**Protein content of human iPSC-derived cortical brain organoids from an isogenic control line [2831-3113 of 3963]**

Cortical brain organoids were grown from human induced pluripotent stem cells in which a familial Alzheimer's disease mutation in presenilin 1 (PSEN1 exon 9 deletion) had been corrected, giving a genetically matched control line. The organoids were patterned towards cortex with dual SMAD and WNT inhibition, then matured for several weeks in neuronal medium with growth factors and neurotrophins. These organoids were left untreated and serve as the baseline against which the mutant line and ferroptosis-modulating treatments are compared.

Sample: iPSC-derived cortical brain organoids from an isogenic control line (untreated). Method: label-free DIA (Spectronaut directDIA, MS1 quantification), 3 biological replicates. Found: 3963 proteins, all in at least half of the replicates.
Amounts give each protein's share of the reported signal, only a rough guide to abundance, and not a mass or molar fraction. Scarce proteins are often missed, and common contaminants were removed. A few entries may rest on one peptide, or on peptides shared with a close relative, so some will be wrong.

2831. NDNF (Protein NDNF): 23 ppm, seen in 2 of 3
2832. CTCF (Transcriptional repressor CTCF): 23 ppm
2833. NR1I3 (Nuclear receptor subfamily 1 group I member 3): 23 ppm
2834. RASAL2 (Ras GTPase-activating protein nGAP): 23 ppm
2835. MRPS27 (Small ribosomal subunit protein mS27): 23 ppm
2836. TMCC1 (Transmembrane and coiled-coil domains protein 1): 23 ppm, seen in 2 of 3
2837. MRPL45 (Large ribosomal subunit protein mL45): 23 ppm
2838. EXOC4 (Exocyst complex component 4): 23 ppm
2839. AAK1 (AP2-associated protein kinase 1): 23 ppm
2840. ZNF429 (Zinc finger protein 429): 23 ppm
2841. RRAGD (Ras-related GTP-binding protein D): 23 ppm
2842. NAPRT (Nicotinate phosphoribosyltransferase): 23 ppm
2843. UFC1 (Ubiquitin-fold modifier-conjugating enzyme 1): 23 ppm
2844. CARS2 (Probable cysteine--tRNA ligase, mitochondrial): 23 ppm
2845. CPSF2 (Cleavage and polyadenylation specificity factor subunit 2): 23 ppm
2846. BCCIP (BRCA2 and CDKN1A-interacting protein): 23 ppm
2847. FKBP5 (Peptidyl-prolyl cis-trans isomerase FKBP5): 23 ppm
2848. CDC73 (Parafibromin): 23 ppm
2849. PPFIA3 (Liprin-alpha-3): 23 ppm
2850. SON (Protein SON): 23 ppm
2851. SCAI (Protein SCAI): 23 ppm
2852. LEMD3 (Inner nuclear membrane protein Man1): 23 ppm
2853. DCTD (Deoxycytidylate deaminase): 23 ppm
2854. NELFB (Negative elongation factor B): 23 ppm
2855. PIP5K1C (Phosphatidylinositol 4-phosphate 5-kinase type-1 gamma): 23 ppm
2856. SEC23IP (SEC23-interacting protein): 23 ppm
2857. DNAJC13 (DnaJ homolog subfamily C member 13): 23 ppm
2858. TUBA4A (Tubulin alpha-4A chain): 23 ppm
2859. PTMA (Prothymosin alpha): 23 ppm
2860. GAK (Cyclin-G-associated kinase): 23 ppm
2861. PLCB1 (1-phosphatidylinositol 4,5-bisphosphate phosphodiesterase beta-1): 23 ppm
2862. NFS1 (Cysteine desulfurase): 22 ppm
2863. TBC1D24 (TBC1 domain family member 24): 22 ppm
2864. CBFB (Core-binding factor subunit beta): 22 ppm
2865. POLD2 (DNA polymerase delta subunit 2): 22 ppm
2866. SRRM1 (Serine/arginine repetitive matrix protein 1): 22 ppm
2867. LSAMP (Limbic system-associated membrane protein): 22 ppm
2868. COMMD2 (COMM domain-containing protein 2): 22 ppm
2869. NCBP2AS2 (Protein NCBP2AS2): 22 ppm
2870. DPH5 (Diphthine methyl ester synthase): 22 ppm
2871. EIF2AK2 (Interferon-induced, double-stranded RNA-activated protein kinase): 22 ppm
2872. MKRN2 (E3 ubiquitin-protein ligase makorin-2): 22 ppm
2873. SMOC1 (SPARC-related modular calcium-binding protein 1): 22 ppm
2874. FLAD1 (FAD synthase): 22 ppm
2875. MRPL13 (Large ribosomal subunit protein uL13m): 22 ppm
2876. SEC24A (Protein transport protein Sec24A): 22 ppm
2877. COQ5 (2-methoxy-6-polyprenyl-1,4-benzoquinol methylase, mitochondrial): 22 ppm
2878. NUCKS1 (Nuclear ubiquitous casein and cyclin-dependent kinase substrate 1): 22 ppm
2879. ALDH16A1 (Aldehyde dehydrogenase family 16 member A1): 22 ppm
2880. ZRANB2 (Zinc finger Ran-binding domain-containing protein 2): 22 ppm
2881. MAD2L1 (Mitotic spindle assembly checkpoint protein MAD2A): 22 ppm
2882. TMEM9B (Transmembrane protein 9B): 22 ppm
2883. LSM14A (Protein LSM14 homolog A): 22 ppm
2884. RAD50 (DNA repair protein RAD50): 22 ppm
2885. RAB30 (Ras-related protein Rab-30): 22 ppm
2886. SYNE2 (Nesprin-2): 22 ppm
2887. SNW1 (SNW domain-containing protein 1): 22 ppm
2888. RBM3 (RNA-binding protein 3): 22 ppm
2889. SLC35B1 (Solute carrier family 35 member B1): 22 ppm
2890. CCDC93 (Coiled-coil domain-containing protein 93): 22 ppm
2891. DHCR24 (Delta(24)-sterol reductase): 22 ppm
2892. RABL3 (Rab-like protein 3): 22 ppm
2893. C11orf54 (Ester hydrolase C11orf54): 22 ppm
2894. GOLGA2 (Golgin subfamily A member 2): 22 ppm
2895. RPS6KA5/RPS6KA4 (Ribosomal protein S6 kinase alpha-5): 22 ppm
2896. ALG6 (Dolichyl pyrophosphate Man9GlcNAc2 alpha-1,3-glucosyltransferase): 22 ppm
2897. WDR41 (WD repeat-containing protein 41): 22 ppm
2898. ACAD9 (Complex I assembly factor ACAD9, mitochondrial): 22 ppm
2899. TRIP13 (Pachytene checkpoint protein 2 homolog): 22 ppm
2900. GSTK1 (Glutathione S-transferase kappa 1): 22 ppm
2901. RPL7L1 (Ribosomal protein uL30-like): 22 ppm
2902. ACSL6 (Long-chain-fatty-acid--CoA ligase 6): 22 ppm
2903. NDUFB7 (NADH dehydrogenase [ubiquinone] 1 beta subcomplex subunit 7): 22 ppm
2904. MRE11 (Double-strand break repair protein MRE11): 22 ppm
2905. OSBPL9 (Oxysterol-binding protein-related protein 9): 22 ppm
2906. EXOSC6 (Exosome complex component MTR3): 22 ppm
2907. CXorf38 (Uncharacterized protein CXorf38): 22 ppm
2908. FBN2 (Fibrillin-2): 22 ppm
2909. PES1 (Pescadillo homolog): 22 ppm
2910. MMS19 (MMS19 nucleotide excision repair protein homolog): 22 ppm
2911. CHMP4A (Charged multivesicular body protein 4a): 22 ppm
2912. LRWD1 (Leucine-rich repeat and WD repeat-containing protein 1): 22 ppm
2913. DHX57 (Putative ATP-dependent RNA helicase DHX57): 22 ppm
2914. GATAD2B (Transcriptional repressor p66-beta): 22 ppm
2915. AKAP8L (A-kinase anchor protein 8-like): 22 ppm
2916. SNF8 (Vacuolar-sorting protein SNF8): 22 ppm
2917. NOLC1 (Nucleolar and coiled-body phosphoprotein 1): 22 ppm
2918. NDUFA6 (NADH dehydrogenase [ubiquinone] 1 alpha subcomplex subunit 6): 22 ppm
2919. CBS (Cystathionine beta-synthase): 22 ppm
2920. GTF3C1 (General transcription factor 3C polypeptide 1): 22 ppm
2921. ITM2B (Integral membrane protein 2B): 21 ppm
2922. GPCPD1 (Glycerophosphocholine phosphodiesterase GPCPD1): 21 ppm
2923. YY1 (Transcriptional repressor protein YY1): 21 ppm
2924. TAMM41 (Phosphatidate cytidylyltransferase, mitochondrial): 21 ppm
2925. INPP4A (Inositol polyphosphate-4-phosphatase type I A): 21 ppm
2926. PAPOLA (Poly(A) polymerase alpha): 21 ppm
2927. BAG5 (BAG family molecular chaperone regulator 5): 21 ppm
2928. RALGAPB (Ral GTPase-activating protein subunit beta): 21 ppm
2929. RNF20 (E3 ubiquitin-protein ligase BRE1A): 21 ppm
2930. LCLAT1 (Lysocardiolipin acyltransferase 1): 21 ppm
2931. CAMSAP3 (Calmodulin-regulated spectrin-associated protein 3): 21 ppm
2932. ATP5MF (ATP synthase F(0) complex subunit f, mitochondrial): 21 ppm
2933. USP24 (Ubiquitin carboxyl-terminal hydrolase 24): 21 ppm
2934. EFHD2 (EF-hand domain-containing protein D2): 21 ppm
2935. ITFG1 (T-cell immunomodulatory protein): 21 ppm
2936. MSMO1 (Methylsterol monooxygenase 1): 21 ppm
2937. EGFR (Epidermal growth factor receptor): 21 ppm
2938. DHRS1 (Dehydrogenase/reductase SDR family member 1): 21 ppm
2939. IMP3 (U3 small nucleolar ribonucleoprotein protein IMP3): 21 ppm
2940. MAN2C1 (Alpha-mannosidase 2C1): 21 ppm
2941. TMEM126A (Transmembrane protein 126A): 21 ppm
2942. MRPL15 (Large ribosomal subunit protein uL15m): 21 ppm
2943. NAA25 (N-alpha-acetyltransferase 25, NatB auxiliary subunit): 21 ppm
2944. PIPSL (Putative PIP5K1A and PSMD4-like protein): 21 ppm
2945. ANKRD28/ANKRD44 (Serine/threonine-protein phosphatase 6 regulatory ankyrin repeat subunit A): 21 ppm
2946. UBE2H (Ubiquitin-conjugating enzyme E2 H): 21 ppm
2947. RBKS (Ribokinase): 21 ppm
2948. SEMA3C (Semaphorin-3C): 21 ppm
2949. EPB41L2 (Band 4.1-like protein 2): 21 ppm
2950. MID1 (E3 ubiquitin-protein ligase Midline-1): 21 ppm
2951. PDS5B (Sister chromatid cohesion protein PDS5 homolog B): 21 ppm
2952. AFG2B (ATPase family gene 2 protein homolog B): 21 ppm
2953. ZNF428 (Zinc finger protein 428): 21 ppm
2954. SUMO1 (Small ubiquitin-related modifier 1): 21 ppm
2955. B3GALT6 (Beta-1,3-galactosyltransferase 6): 21 ppm
2956. DDR1 (Epithelial discoidin domain-containing receptor 1): 21 ppm
2957. SRPRA (Signal recognition particle receptor subunit alpha): 21 ppm
2958. KAT8 (Histone acetyltransferase KAT8): 20 ppm
2959. MLF2 (Myeloid leukemia factor 2): 20 ppm
2960. PDIA5 (Protein disulfide-isomerase A5): 20 ppm
2961. USP22 (Ubiquitin carboxyl-terminal hydrolase 22): 20 ppm
2962. TRIM24 (Transcription intermediary factor 1-alpha): 20 ppm
2963. TUBGCP4 (Gamma-tubulin complex component 4): 20 ppm
2964. PIP4P2 (Type 2 phosphatidylinositol 4,5-bisphosphate 4-phosphatase): 20 ppm
2965. CDC42EP4 (Cdc42 effector protein 4): 20 ppm
2966. SNX24 (Sorting nexin-24): 20 ppm
2967. SYNJ1 (Synaptojanin-1): 20 ppm
2968. HOOK3 (Protein Hook homolog 3): 20 ppm
2969. PCIF1 (mRNA (2'-O-methyladenosine-N(6)-)-methyltransferase): 20 ppm
2970. CDK4 (Cyclin-dependent kinase 4): 20 ppm
2971. BCKDHB (2-oxoisovalerate dehydrogenase subunit beta, mitochondrial): 20 ppm
2972. PDE1A (Dual specificity calcium/calmodulin-dependent 3',5'-cyclic nucleotide phosphodiesterase 1A): 20 ppm
2973. RPF2 (Ribosome production factor 2 homolog): 20 ppm
2974. WDR7 (WD repeat-containing protein 7): 20 ppm
2975. PRP4K (Serine/threonine-protein kinase PRP4 homolog): 20 ppm
2976. ACOX3 (Peroxisomal acyl-coenzyme A oxidase 3): 20 ppm
2977. EXOC6B (Exocyst complex component 6B): 20 ppm
2978. VPS53 (Vacuolar protein sorting-associated protein 53 homolog): 20 ppm
2979. THOC6 (THO complex subunit 6): 20 ppm
2980. TMUB1 (Transmembrane and ubiquitin-like domain-containing protein 1): 20 ppm
2981. DRAP1 (Dr1-associated corepressor): 20 ppm
2982. COMMD3 (COMM domain-containing protein 3): 20 ppm
2983. SRPK2 (SRSF protein kinase 2): 20 ppm
2984. RPTOR (Regulatory-associated protein of mTOR): 20 ppm
2985. ZW10 (Centromere/kinetochore protein zw10 homolog): 20 ppm
2986. CEND1 (Cell cycle exit and neuronal differentiation protein 1): 20 ppm
2987. NUP88 (Nuclear pore complex protein Nup88): 20 ppm
2988. PRR36 (Proline-rich protein 36): 20 ppm
2989. WDR12 (Ribosome biogenesis protein WDR12): 20 ppm
2990. TCOF1 (Treacle protein): 20 ppm
2991. WDR43 (WD repeat-containing protein 43): 20 ppm
2992. OPCML (Opioid-binding protein/cell adhesion molecule): 20 ppm
2993. COX5A (Cytochrome c oxidase subunit 5A, mitochondrial): 20 ppm
2994. MRPL17 (Large ribosomal subunit protein bL17m): 20 ppm
2995. CPT2 (Carnitine O-palmitoyltransferase 2, mitochondrial): 20 ppm
2996. DDRGK1 (DDRGK domain-containing protein 1): 20 ppm
2997. GRSF1 (G-rich sequence factor 1): 20 ppm
2998. STX1A (Syntaxin-1A): 20 ppm
2999. KSR1 (Kinase suppressor of Ras 1): 20 ppm
3000. DNAAF5 (Dynein axonemal assembly factor 5): 20 ppm
3001. NRXN1 (Neurexin-1): 20 ppm
3002. SMAP2 (Stromal membrane-associated protein 2): 20 ppm
3003. IK (Protein Red): 20 ppm
3004. ARRB2 (Beta-arrestin-2): 20 ppm
3005. ACSS2 (Acetyl-coenzyme A synthetase, cytoplasmic): 20 ppm
3006. ARID1B (AT-rich interactive domain-containing protein 1B): 20 ppm
3007. DYRK1A/DYRK1B (Dual specificity tyrosine-phosphorylation-regulated kinase 1A): 20 ppm
3008. DEGS1 (Sphingolipid delta(4)-desaturase DES1): 20 ppm
3009. XRCC1 (DNA repair protein XRCC1): 20 ppm
3010. DDX47 (Probable ATP-dependent RNA helicase DDX47): 20 ppm
3011. MRTO4 (mRNA turnover protein 4 homolog): 20 ppm
3012. NIT2 (Omega-amidase NIT2): 19 ppm
3013. PPP2R2D (Serine/threonine-protein phosphatase 2A 55 kDa regulatory subunit B delta isoform): 19 ppm
3014. TSPAN13/TSPAN31 (Tetraspanin-13): 19 ppm
3015. GRIPAP1 (GRIP1-associated protein 1): 19 ppm
3016. NAA30 (N-alpha-acetyltransferase 30): 19 ppm
3017. PTPN9 (Tyrosine-protein phosphatase non-receptor type 9): 19 ppm
3018. TRIM46 (Tripartite motif-containing protein 46): 19 ppm
3019. SEZ6L2 (Seizure 6-like protein 2): 19 ppm
3020. ADNP (Activity-dependent neuroprotector homeobox protein): 19 ppm
3021. SENP3 (Sentrin-specific protease 3): 19 ppm
3022. CSTF1 (Cleavage stimulation factor subunit 1): 19 ppm
3023. EIF2B5 (Translation initiation factor eIF2B subunit epsilon): 19 ppm
3024. AKAP17A (A-kinase anchor protein 17A): 19 ppm
3025. YARS2 (Tyrosine--tRNA ligase, mitochondrial): 19 ppm
3026. SETX (Probable helicase senataxin): 19 ppm
3027. NIP7 (60S ribosome subunit biogenesis protein NIP7 homolog): 19 ppm
3028. PEX16 (Peroxisomal membrane protein PEX16): 19 ppm
3029. PCCB (Propionyl-CoA carboxylase beta chain, mitochondrial): 19 ppm
3030. PML (Protein PML): 19 ppm
3031. PPOX (Protoporphyrinogen oxidase): 19 ppm
3032. TDRKH (Tudor and KH domain-containing protein): 19 ppm
3033. POP1 (Ribonucleases P/MRP protein subunit POP1): 19 ppm
3034. BHMT (Betaine--homocysteine S-methyltransferase 1): 19 ppm
3035. LY6H (Lymphocyte antigen 6H): 19 ppm
3036. POLR1C (DNA-directed RNA polymerases I and III subunit RPAC1): 19 ppm
3037. ZYG11B (Protein zyg-11 homolog B): 19 ppm
3038. POLR2L (DNA-directed RNA polymerases I, II, and III subunit RPABC5): 19 ppm
3039. YOD1 (Ubiquitin thioesterase OTU1): 19 ppm
3040. DPP7 (Dipeptidyl peptidase 2): 19 ppm
3041. FNBP1L (Formin-binding protein 1-like): 19 ppm
3042. FLII (Protein flightless-1 homolog): 19 ppm
3043. RPL26L1 (Ribosomal protein uL24-like): 19 ppm
3044. CIAO2B (Cytosolic iron-sulfur assembly component 2B): 19 ppm
3045. MRPL39 (Large ribosomal subunit protein mL39): 19 ppm
3046. UFM1 (Ubiquitin-fold modifier 1): 19 ppm
3047. TRAPPC12 (Trafficking protein particle complex subunit 12): 19 ppm
3048. P3H1 (Prolyl 3-hydroxylase 1): 19 ppm
3049. SLC41A3 (Solute carrier family 41 member 3): 19 ppm
3050. WDR3 (WD repeat-containing protein 3): 19 ppm
3051. MAD1L1 (Mitotic spindle assembly checkpoint protein MAD1): 19 ppm
3052. ZC3H18 (Zinc finger CCCH domain-containing protein 18): 19 ppm
3053. TRIM25 (E3 ubiquitin/ISG15 ligase TRIM25): 18 ppm
3054. GTF3C5 (General transcription factor 3C polypeptide 5): 18 ppm
3055. PHF14 (PHD finger protein 14): 18 ppm
3056. EHMT2 (Histone-lysine N-methyltransferase EHMT2): 18 ppm
3057. OGFR (Opioid growth factor receptor): 18 ppm
3058. MEAK7 (MTOR-associated protein MEAK7): 18 ppm
3059. POLR2I (DNA-directed RNA polymerase II subunit RPB9): 18 ppm
3060. SMPD4 (Sphingomyelin phosphodiesterase 4): 18 ppm
3061. ELMO1 (Engulfment and cell motility protein 1): 18 ppm
3062. RAPH1 (Ras-associated and pleckstrin homology domains-containing protein 1): 18 ppm
3063. BOP1 (Ribosome biogenesis protein BOP1): 18 ppm
3064. IQSEC1 (IQ motif and SEC7 domain-containing protein 1): 18 ppm
3065. CCDC43 (Coiled-coil domain-containing protein 43): 18 ppm
3066. TUBGCP3 (Gamma-tubulin complex component 3): 18 ppm
3067. BUD31 (Protein BUD31 homolog): 18 ppm
3068. RRP9 (U3 small nucleolar RNA-interacting protein 2): 18 ppm
3069. PAK1IP1 (p21-activated protein kinase-interacting protein 1): 18 ppm
3070. PAM16 (Mitochondrial import inner membrane translocase subunit TIM16): 18 ppm
3071. YIPF3 (Protein YIPF3): 18 ppm
3072. WDR48 (WD repeat-containing protein 48): 18 ppm
3073. TCF25 (Ribosome quality control complex subunit TCF25): 18 ppm, seen in 2 of 3
3074. HAT1 (Histone acetyltransferase type B catalytic subunit): 18 ppm
3075. ENY2 (Transcription and mRNA export factor ENY2): 18 ppm
3076. SRGAP1 (SLIT-ROBO Rho GTPase-activating protein 1): 18 ppm
3077. CRBN (Protein cereblon): 18 ppm
3078. COQ9 (Ubiquinone biosynthesis protein COQ9, mitochondrial): 18 ppm
3079. MRPL48 (Large ribosomal subunit protein mL48): 18 ppm
3080. UNG (Uracil-DNA glycosylase): 18 ppm
3081. NEGR1 (Neuronal growth regulator 1): 18 ppm
3082. RPUSD4 (Pseudouridylate synthase RPUSD4, mitochondrial): 18 ppm
3083. POGLUT1 (Protein O-glucosyltransferase 1): 18 ppm
3084. COMMD4 (COMM domain-containing protein 4): 18 ppm
3085. CHD2 (Chromodomain-helicase-DNA-binding protein 2): 18 ppm
3086. RAB23 (Ras-related protein Rab-23): 18 ppm
3087. SPG7 (Mitochondrial inner membrane m-AAA protease component paraplegin): 18 ppm, seen in 2 of 3
3088. CHST14 (Carbohydrate sulfotransferase 14): 18 ppm
3089. CNOT10 (CCR4-NOT transcription complex subunit 10): 18 ppm
3090. CLCN3 (H(+)/Cl(-) exchange transporter 3): 18 ppm
3091. PRELP (Prolargin): 18 ppm
3092. PC (Pyruvate carboxylase, mitochondrial): 18 ppm
3093. PCSK1N (ProSAAS): 18 ppm
3094. SLC25A36 (Solute carrier family 25 member 36): 18 ppm
3095. EHBP1L1/EHBP1 (EH domain-binding protein 1-like protein 1): 18 ppm
3096. MTMR1 (Phosphatidylinositol-3-phosphate phosphatase MTMR1): 18 ppm
3097. TUBGCP2 (Gamma-tubulin complex component 2): 18 ppm
3098. RNF40 (E3 ubiquitin-protein ligase BRE1B): 17 ppm
3099. HECW1 (E3 ubiquitin-protein ligase HECW1): 17 ppm, seen in 2 of 3
3100. NAXE (NAD(P)H-hydrate epimerase): 17 ppm
3101. TRAPPC4 (Trafficking protein particle complex subunit 4): 17 ppm
3102. KAT7 (Histone acetyltransferase KAT7): 17 ppm
3103. CCDC88A (Girdin): 17 ppm
3104. HMG20A (High mobility group protein 20A): 17 ppm
3105. PPP6R1 (Serine/threonine-protein phosphatase 6 regulatory subunit 1): 17 ppm
3106. MAN1B1 (Endoplasmic reticulum mannosyl-oligosaccharide 1,2-alpha-mannosidase): 17 ppm
3107. MFAP1 (Microfibrillar-associated protein 1): 17 ppm
3108. NPLOC4 (Nuclear protein localization protein 4 homolog): 17 ppm
3109. PRPH (Peripherin): 17 ppm
3110. METRNL (Meteorin-like protein): 17 ppm
3111. NMD3 (60S ribosomal export protein NMD3): 17 ppm
3112. TRAPPC5 (Trafficking protein particle complex subunit 5): 17 ppm
3113. TMLHE (Trimethyllysine dioxygenase, mitochondrial): 17 ppm